rhlR HTH-type quorum-sensing regulator RhlR, Pseudomonas aeruginosa [P54292]

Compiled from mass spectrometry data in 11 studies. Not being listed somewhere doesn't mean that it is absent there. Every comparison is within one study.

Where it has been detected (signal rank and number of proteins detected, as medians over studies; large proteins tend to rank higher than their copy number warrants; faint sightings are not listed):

* cultured cells: rank 740 of 3000 (9 studies, middle half 710 to 1100)
* cultured cells (Pseudomonas aeruginosa with Pseudomonas phage WCHPA-P1): rank 1300 of 3400 (1 study)
* pellicle biofilm: rank 1200 of 1800 (1 study)

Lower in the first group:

* Pseudomonas aeruginosa clinical isolate LESB58 grown in cation-adjusted Mueller-Hinton broth; carbenicillin (4 h) vs untreated 4 h control: 2.1× (n=4)
* Pseudomonas aeruginosa cultured in LB medium to early stationary phase; oxaborole-resistant mutant 7 vs wild type: 1.6× (n=4)
* Pseudomonas aeruginosa cultured in LB medium to early stationary phase; oxaborole-resistant mutant 11 vs wild type: 2.5× (n=4)
* Pseudomonas aeruginosa UCBPP-PA14 cells in MOPS minimal medium; transition to carbon starvation (immediately after switch) vs 48 h nitrogen starvation: 2.1× (n=4)
* Pseudomonas aeruginosa UCBPP-PA14 cells in MOPS minimal medium; 24 h carbon starvation (after nitrogen starvation) vs 48 h nitrogen starvation: 5.6× (n=4)
* Pseudomonas aeruginosa UCBPP-PA14 cells in MOPS minimal medium; nutrient-replete growth vs 48 h nitrogen starvation: 5.8× (n=4)